Title: Marchf5 E3 ubiquitin-protein ligase MARCHF5, Rattus norvegicus [B0BNF6]

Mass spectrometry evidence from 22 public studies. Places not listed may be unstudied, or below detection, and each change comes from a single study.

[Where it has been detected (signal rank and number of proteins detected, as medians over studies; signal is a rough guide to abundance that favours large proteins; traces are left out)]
cultured neuronal cells  #2000 of 6300 (1 study)
cardiomyocyte-neuron co-culture  #1700 of 2500 (1 study)
atrial cardiomyocytes  #2200 of 4400 (1 study)
glomerulus  #2700 of 6200 (1 study)
medial amygdala  #2300 of 4500 (1 study)
cerebral cortex  #2200 of 3900 (1 study)
cortical neurons  #2600 of 4700 (1 study)
primitive heart tube  #3200 of 7100 (1 study)
INS-1E cells  #3900 of 10000 (1 study)
kidney tubules  #3000 of 5900 (1 study)
liver  #2500 of 4100 (3 studies, 2500 to 3700)
heart primordium  #3500 of 7200 (1 study)
hippocampus  #3500 of 6400 (4 studies, 1800 to 4300)
heart  #2900 of 4400 (2 studies, 2700 to 3100)
cerebellar white matter  #3300 of 4900 (1 study)
nucleus accumbens  #4000 of 5900 (2 studies, 3100 to 5000)
kidney  #5000 of 7600 (2 studies, 4900 to 5200)

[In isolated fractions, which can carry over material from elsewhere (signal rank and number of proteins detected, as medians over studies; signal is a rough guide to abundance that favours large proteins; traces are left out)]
INS-1E cells, membranes  #2600 of 9300 (1 study)

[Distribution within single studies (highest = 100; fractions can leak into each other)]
fractions of INS-1E cells: membranes 100, whole 57, nucleus 45

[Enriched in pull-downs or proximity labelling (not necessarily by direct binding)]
UV crosslinking vs no UV, after pacSph labelling — streptavidin pull-downs of pacSph-labelled sphingolipid-protein complexes from Sgpl1-knockout rat Ins1E cells — 3-fold (n=4, technical repeats)